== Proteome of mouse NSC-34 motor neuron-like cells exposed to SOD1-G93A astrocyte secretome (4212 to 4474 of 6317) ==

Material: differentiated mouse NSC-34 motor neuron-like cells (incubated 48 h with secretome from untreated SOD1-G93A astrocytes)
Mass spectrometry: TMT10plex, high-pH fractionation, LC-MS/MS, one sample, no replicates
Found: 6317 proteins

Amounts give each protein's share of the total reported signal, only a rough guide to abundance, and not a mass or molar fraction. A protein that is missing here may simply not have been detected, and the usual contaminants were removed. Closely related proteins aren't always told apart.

NADH dehydrogenase [ubiquinone] flavoprotein 2, mitochondrial (Ndufv2): 43 ppm; Integrin alpha-8 (Itga8): 43 ppm; Probable UDP-sugar transporter protein SLC35A4 (SLC35A4): 43 ppm; Large ribosomal subunit protein uL23m (Mrpl23): 43 ppm; RWD domain containing 4A, isoform CRA_b (Rwdd4a): 43 ppm; RAB32, member RAS oncogene family (RAB32): 43 ppm; Protein-tyrosine sulfotransferase 2 (Tpst2): 43 ppm; DIS3-like exonuclease 1 (Dis3l): 43 ppm; NADH dehydrogenase [ubiquinone] 1 alpha subcomplex subunit 8 (Ndufa8): 43 ppm; Baculoviral IAP repeat-containing protein 1b (NAIP2): 43 ppm; Protein Pfkfb3 (PFKFB3): 43 ppm; Aminoacyl tRNA synthase complex-interacting multifunctional protein 2 (Aimp2): 43 ppm; Ecotropic viral integration site 5 protein (EVI5): 43 ppm; Charged multivesicular body protein 2b (Chmp2b): 43 ppm; Laminin subunit alpha-5 (Lama5): 43 ppm; ADP-ribosylation factor-like protein 2-binding protein (Arl2bp): 43 ppm; Phospholipid-transporting ATPase (ATP11C): 43 ppm; DNA-directed RNA polymerase III subunit RPC3 (Polr3c): 43 ppm; Calmodulin-lysine N-methyltransferase (Camkmt): 43 ppm; Phosphatidylinositol 4-phosphate 5-kinase type-1 alpha (Pip5k1a): 43 ppm; Fructose-bisphosphate aldolase (ALDOART2): 43 ppm; GPI ethanolamine phosphate transferase 1 (PIGN): 43 ppm; tRNA selenocysteine 1-associated protein 1 (Trnau1ap): 43 ppm; N-acetyltaurine hydrolase (Pter): 43 ppm; Protein SHQ1 homolog (Shq1): 43 ppm; PRA1 family protein 3 (Arl6ip5): 43 ppm; Rab-like protein 3 (Rabl3): 43 ppm; Ras-related protein Ral-A (Rala): 43 ppm.
E3 ubiquitin-protein ligase makorin-2 (Mkrn2): 43 ppm; Tensin-3 (Tns3): 43 ppm; Protein RER1 (Rer1): 43 ppm; Lysosomal trafficking regulator, isoform CRA_a (LYST): 43 ppm; Metaxin-2 (Mtx2): 43 ppm; Copine-8 (Cpne8): 43 ppm; Iron-sulfur cluster assembly 1 homolog, mitochondrial (AK157302): 43 ppm; Signal recognition particle 19 kDa protein (SRP19): 43 ppm; Telomeric repeat-binding factor 2 (TERF2): 43 ppm; Leucine-rich repeat flightless-interacting protein 1 (Lrrfip1): 43 ppm; Tax1-binding protein 3 (Tax1bp3): 43 ppm; Synemin (Synm): 42 ppm; Neurobeachin-like protein 2 (NBEAL2): 42 ppm; ARL14 effector protein (Arl14ep): 42 ppm; CD109 antigen (CD109): 42 ppm; Cyclic AMP-dependent transcription factor ATF-6 alpha (Atf6): 42 ppm; Glutathione S-transferase kappa 1 (Gstk1): 42 ppm; Ganglioside-induced differentiation-associated protein 1-like 1 (GDAP1L1): 42 ppm; Serine/threonine-protein phosphatase 2A 56 kDa regulatory subunit gamma isoform (Ppp2r5c): 42 ppm; Prolyl 3-hydroxylase 3 (P3h3): 42 ppm; Mitochondrial translation optimization 1 homolog (S. cerevisiae), isoform CRA_b (MTO1): 42 ppm; Ubiquitin-conjugating enzyme E2 D1 (Ube2d1): 42 ppm; Peptidyl-prolyl cis-trans isomerase FKBP7 (Fkbp7): 42 ppm; Mitochondrial ribosome-associated GTPase 1 (Mtg1): 42 ppm; Tetraspanin-31 (Tspan31): 42 ppm; Lysine-specific histone demethylase 1B (Kdm1b): 42 ppm; Bone marrow stromal antigen 2 (Bst2): 42 ppm; Putative hydroxypyruvate isomerase (Hyi): 42 ppm.
TRPM8 channel-associated factor 1 (Tcaf1): 42 ppm; Kinesin-like protein KIF20B (Kif20b): 42 ppm; Complement component receptor 1-like protein (Cr1l): 42 ppm; DNA replication complex GINS protein PSF3 (Gins3): 42 ppm; Calpastatin (Cast): 42 ppm; Uncharacterized aarF domain-containing protein kinase 5 (ADCK5): 42 ppm; Ephexin-1 (NGEF): 42 ppm; Xyloside xylosyltransferase 1 (Xxylt1): 42 ppm; Gigaxonin (Gan): 42 ppm; Rho guanine nucleotide exchange factor 10 (Arhgef10): 42 ppm; 2-hydroxyacyl-CoA lyase 1 (HACL1): 42 ppm; WW domain-binding protein 11 (Wbp11): 42 ppm; Ankyrin repeat domain-containing protein 40 (Ankrd40): 42 ppm; Mevalonate kinase (MVK): 42 ppm; Sialate O-acetylesterase (Siae): 42 ppm; Phytanoyl-CoA hydroxylase-interacting protein-like (Phyhipl): 42 ppm; Calcium regulated heat stable protein 1 (CARHSP1): 42 ppm; Neprilysin (Mme): 42 ppm; 55 kDa erythrocyte membrane protein (Mpp1): 42 ppm; Nuclear cap-binding protein subunit 3 (Ncbp3): 42 ppm; Ribonuclease P protein subunit p20 (Pop7): 42 ppm; DNA repair protein XRCC1 (Xrcc1): 42 ppm; RAB31, member RAS oncogene family (Rab31): 42 ppm; Acyl-coenzyme A thioesterase 2, mitochondrial (Acot2): 42 ppm; Methenyltetrahydrofolate synthase domain-containing protein (MTHFSD): 42 ppm; Phospholipid transfer protein C2CD2L (C2cd2l): 42 ppm; Fatty acid desaturase 3 (FADS3): 42 ppm; Signal transducing adapter molecule 1 (Stam): 42 ppm.
Zinc finger and BTB domain-containing protein 11 (Zbtb11): 42 ppm; EMILIN-1 (Emilin1): 42 ppm; Na(+)/H(+) exchange regulatory cofactor NHE-RF (SLC9A3R2): 42 ppm; Exosome complex component RRP41 (Exosc4): 41 ppm; Methylenetetrahydrofolate reductase (NADPH) (Mthfr): 41 ppm; Beta-1,3-galactosyltransferase 6 (B3galt6): 41 ppm; Alpha-globin transcription factor CP2 (Tfcp2): 41 ppm; DNA polymerase epsilon subunit 2 (Pole2): 41 ppm; Prostaglandin reductase 1 (Ptgr1): 41 ppm; 28S ribosomal protein S10, mitochondrial (MRPS10): 41 ppm; COMM domain-containing protein 9 (Commd9): 41 ppm; Constitutive coactivator of PPAR-gamma-like protein 2 (Fam120c): 41 ppm; CD9 antigen (Cd9): 41 ppm; Mitochondrial import inner membrane translocase subunit Tim9 (Timm9): 41 ppm; Telomere length regulation protein TEL2 homolog (Telo2): 41 ppm; Single-strand selective monofunctional uracil DNA glycosylase (Smug1): 41 ppm; Glycerol-3-phosphate acyltransferase 4 (Gpat4): 41 ppm; G1/S-specific cyclin-D3 (Ccnd3): 41 ppm; Tudor domain-containing protein 3 (Tdrd3): 41 ppm; Mitogen activated protein kinase kinase kinase 7, isoform CRA_a (MAP3K7): 41 ppm; Protein Zfp869 (ZFP869): 41 ppm; Microtubule-associated protein 1 light chain 3 alpha (Map1lc3a): 41 ppm; Galactosylgalactosylxylosylprotein 3-beta-glucuronosyltransferase 3 (B3gat3): 41 ppm; Checkpoint protein HUS1 (Hus1): 41 ppm; Tripartite motif-containing protein 2 (TRIM2): 41 ppm; Abl interactor 1 (ABI1): 41 ppm; Alpha-ketoglutarate-dependent dioxygenase alkB homolog 7, mitochondrial (Alkbh7): 41 ppm; Dymeclin (Dym): 41 ppm.
Protein Cenpf (CENPF): 41 ppm; Cytochrome b5 (Cyb5a): 41 ppm; AP-3 complex subunit sigma-1 (AP3S1): 41 ppm; WD repeat-containing protein 44 (Wdr44): 41 ppm; Microfibrillar-associated protein 1 (MFAP1): 41 ppm; Tetratricopeptide repeat protein 38 (Ttc38): 41 ppm; Zinc finger X-chromosomal protein (ZFX): 41 ppm; Tyrosine-protein kinase Yes (Yes1): 41 ppm; Leucine-rich repeat-containing protein 49 (LRRC49): 41 ppm; Treacle protein (TCOF1): 41 ppm; Monocarboxylate transporter 4 (Slc16a3): 41 ppm; Nucleolar protein 8 (NOL8): 41 ppm; Glycerol-3-phosphate acyltransferase 1, mitochondrial (Gpam): 41 ppm; Kelch repeat and BTB domain-containing protein 2 (Kbtbd2): 41 ppm; Phospholipid scramblase 3 (PLSCR3): 41 ppm; PSME3-interacting protein (Psme3ip1): 41 ppm; Mitochondrial import inner membrane translocase subunit Tim29 (Timm29): 41 ppm; Mitochondrial import inner membrane translocase subunit Tim17-A (TIMM17A): 40 ppm; Prostamide/prostaglandin F synthase (Prxl2b): 40 ppm; Protein Chd3 (CHD3): 40 ppm; Rab5 GDP/GTP exchange factor (Rabgef1): 40 ppm; Zinc finger protein 668 (Znf668): 40 ppm; Misshapen-like kinase 1 (MINK1): 40 ppm; ERO1-like protein beta (Ero1b): 40 ppm; Nectin-2 (Nectin2): 40 ppm; Titin (Ttn): 40 ppm; Nucleoporin NUP35 (Nup35): 40 ppm; MCG54027, isoform CRA_a (PDP1): 40 ppm.
ADP-ribosylation factor-like protein 6 (Arl6): 40 ppm; Phosphofurin acidic cluster sorting protein 1 (Pacs1): 40 ppm; BolA-like protein 2 (Bola2): 40 ppm; Ubiquitin-associated domain-containing protein 1 (Ubac1): 40 ppm; Kinesin-like protein KIF13A (KIF13A): 40 ppm; Receptor-type tyrosine-protein phosphatase (PTPRA): 40 ppm; Protein O-linked-mannose beta-1,4-N-acetylglucosaminyltransferase 2 (Pomgnt2): 40 ppm; Intraflagellar transport protein 27 homolog (Ift27): 40 ppm; Phosphatidylinositol glycan anchor biosynthesis class U protein (PIGU): 40 ppm; HN1-like protein (HN1L): 40 ppm; ADP-ribosylation factor-binding protein GGA2 (Gga2): 40 ppm; UAP56-interacting factor (Fyttd1): 40 ppm; Acyl-coenzyme A thioesterase 13 (ACOT13): 40 ppm; Guided entry of tail-anchored proteins factor CAMLG (Camlg): 40 ppm; LIM and cysteine-rich domains 1 (LMCD1): 40 ppm; Tyrosine-protein kinase (SYK): 40 ppm; Small ribosomal subunit protein mS40 (Mrps18b): 40 ppm; Immunoglobulin superfamily member 3 (IGSF3): 40 ppm; Protein dpy-30 homolog (Dpy30): 40 ppm; Protein N-terminal asparagine amidohydrolase (Ntan1): 40 ppm; WD repeat-containing protein 47 (Wdr47): 40 ppm; Cytoplasmic polyadenylation element-binding protein 4 (CPEB4): 40 ppm; BolA-like protein 3 (BOLA3): 40 ppm; MICOS complex subunit MIC13 (Micos13): 40 ppm; Uroporphyrinogen-III synthase (Uros): 40 ppm; Homeobox protein Rhox5 (Rhox5): 40 ppm; F-box only protein 42 (Fbxo42): 40 ppm; Pyridine nucleotide-disulfide oxidoreductase domain-containing protein 1 (Pyroxd1): 40 ppm.
Polyprenol dehydrogenase (Dhrsx): 40 ppm; 3-ketodihydrosphingosine reductase (Kdsr): 40 ppm; Nuclear factor 1 C-type (Nfic): 39 ppm; Suppressor of tumorigenicity 7 protein (ST7): 39 ppm; Kinesin light chain 4 (Klc4): 39 ppm; GPN-loop GTPase 1 (GPN1): 39 ppm; Lysophospholipid acyltransferase 5 (Lpcat3): 39 ppm; Differentially-expressed in FDCP 6 (DEF6): 39 ppm; Syntaxin-8 (Stx8): 39 ppm; WD repeat domain 59, isoform CRA_b (WDR59): 39 ppm; Protein Ttc13 (TTC13): 39 ppm; Mediator of RNA polymerase II transcription subunit 12 (Med12): 39 ppm; 2-oxoadipate dehydrogenase complex component E1 (Dhtkd1): 39 ppm; Queuine tRNA-ribosyltransferase catalytic subunit 1 (Qtrt1): 39 ppm; UPF0696 protein C11orf68 homolog (Bles03): 39 ppm; E3 ubiquitin-protein ligase MGRN1 (Mgrn1): 39 ppm; RING finger and CHY zinc finger domain-containing protein 1 (Rchy1): 39 ppm; Ras-related protein Rab-6B (Rab6b): 39 ppm; DnaJ homolog subfamily C member 24 (DNAJC24): 39 ppm; Cyclin-H (CCNH): 39 ppm; Tumor necrosis factor alpha-induced protein 3 (Tnfaip3): 39 ppm; Tetratricopeptide repeat protein 9C (Ttc9c): 39 ppm; Ubiquitin-conjugating enzyme E2 J1 (UBE2J1): 39 ppm; Protein NDRG2 (Ndrg2): 39 ppm; SHC-transforming protein 1 (Shc1): 39 ppm; PEST proteolytic signal-containing nuclear protein (PCNP): 39 ppm; Gasdermin-D (Gsdmd): 39 ppm; NADH dehydrogenase (ubiquinone) complex I, assembly factor 6 (Ndufaf6): 39 ppm.
Protein BRICK1 (Brk1): 39 ppm; Protein LZIC (Lzic): 39 ppm; Regulator of G-protein signaling 18 (RGS18): 39 ppm; Mitochondrial Rho GTPase 2 (Rhot2): 39 ppm; Junction plakoglobin (Jup): 39 ppm; Pdk3 protein (PDK3): 39 ppm; Phosphatidylinositol 5-phosphate 4-kinase type-2 alpha (Pip4k2a): 39 ppm; Transcription initiation factor IIA subunit 1 (Gtf2a1): 39 ppm; REST corepressor 3 (RCOR3): 39 ppm; Alpha-1-syntrophin (SNTA1): 39 ppm; Huntingtin-associated protein 1 (Hap1): 39 ppm; Phosphatidylinositol 3,4,5-trisphosphate 3-phosphatase and dual-specificity protein phosphatase PTEN (Pten): 39 ppm; Exostosin-1 (Ext1): 39 ppm; Myristoylated alanine-rich C-kinase substrate (Marcks): 39 ppm; Protein Zfyve9 (ZFYVE9): 39 ppm; NADH dehydrogenase [ubiquinone] 1 beta subcomplex subunit 8, mitochondrial (Ndufb8): 39 ppm; GTP-binding nuclear protein Ran (Ran): 38 ppm; Tapasin-related protein (Tapbpl): 38 ppm; Mitochondrial peptide methionine sulfoxide reductase (Msra): 38 ppm; F-box only protein 11 (FBXO11): 38 ppm; Lysophosphatidic acid phosphatase type 6 (Acp6): 38 ppm; COMM domain-containing protein 7 (COMMD7): 38 ppm; Secernin-3 (Scrn3): 38 ppm; Spermatogenesis-associated serine-rich protein 2 (Spats2): 38 ppm; BRCA1-associated ATM activator 1 (BRAT1): 38 ppm; Transmembrane protein 135 (Tmem135): 38 ppm; Protein FAM98A (Fam98a): 38 ppm; Tetratricopeptide repeat protein 4 (TTC4): 38 ppm.
Mitochondrial import receptor subunit TOM22 homolog (Tomm22): 38 ppm; NAD kinase (Nadk): 38 ppm; START domain containing 3, isoform CRA_c (STARD3): 38 ppm; Histone deacetylase 3 (Hdac3): 38 ppm; Glia maturation factor beta (Gmfb): 38 ppm; Erythroid differentiation-related factor 1 (EDRF1): 38 ppm; Insulin-like growth factor-binding protein 7 (IGFBP7): 38 ppm; Ribosome-recycling factor, mitochondrial (Mrrf): 38 ppm; Dr1-associated corepressor (DRAP1): 38 ppm; Palmitoyl thioesterase CPT1C (Cpt1c): 38 ppm; Serine/threonine-protein kinase 38-like (Stk38l): 38 ppm; Myotubularin-related protein 3 (MTMR3): 38 ppm; EH domain-binding protein 1 (Ehbp1): 38 ppm; Semaphorin-4C (Sema4c): 38 ppm; Protein Ppp1r9a (PPP1R9A): 38 ppm; Renin receptor (ATP6AP2): 38 ppm; tRNA-specific adenosine deaminase 2 (Adat2): 38 ppm; Lysosomal Pro-X carboxypeptidase (Prcp): 38 ppm; ELAV-like protein (ELAVL2): 38 ppm; Chromodomain-helicase-DNA-binding protein 1-like (Chd1l): 38 ppm; Protein Dennd4a (DENND4A): 38 ppm; Exostosin-like 2 (EXTL2): 38 ppm; ADP-ribose glycohydrolase MACROD1 (Macrod1): 38 ppm; MCG20149, isoform CRA_a (METTL7A1): 38 ppm; Phosphodiesterase (PDE4D): 38 ppm; Hydroxylysine kinase (Hykk): 38 ppm; E3 ubiquitin ligase Rnf121 (Rnf121): 38 ppm; Long-chain fatty acid transport protein 3 (SLC27A3): 38 ppm.
Septin-6 (Septin6): 38 ppm; Protein Plekha5 (PLEKHA5): 38 ppm; Phosphatidylinositol 3,4,5-trisphosphate 5-phosphatase 1 (Inpp5d): 38 ppm; AN1-type zinc finger protein 1 (Zfand1): 38 ppm; Oligosaccharyltransferase complex subunit OSTC (Ostc): 38 ppm; Iron-sulfur cluster assembly factor IBA57, mitochondrial (Iba57): 38 ppm; Armadillo repeat-containing protein 10 (Armc10): 37 ppm; Eukaryotic translation initiation factor 2D (Eif2d): 37 ppm; Endoplasmic reticulum protein SC65 (P3h4): 37 ppm; Transmembrane and coiled-coil domain-containing protein 3 (Tmco3): 37 ppm; Numb-like protein (Numbl): 37 ppm.